# Equus caballus SDF4 (45 kDa calcium-binding protein) [F6PNM1]

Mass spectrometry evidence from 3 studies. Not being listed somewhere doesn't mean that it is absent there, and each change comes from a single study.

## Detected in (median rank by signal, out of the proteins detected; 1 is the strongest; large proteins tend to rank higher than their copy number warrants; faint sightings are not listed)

seminal plasma [no. 130 of 550 (1 study)]
myofibroblasts [no. 1200 of 3200 (1 study)]
superficial digital flexor tendon [no. 3100 of 4600 (1 study)]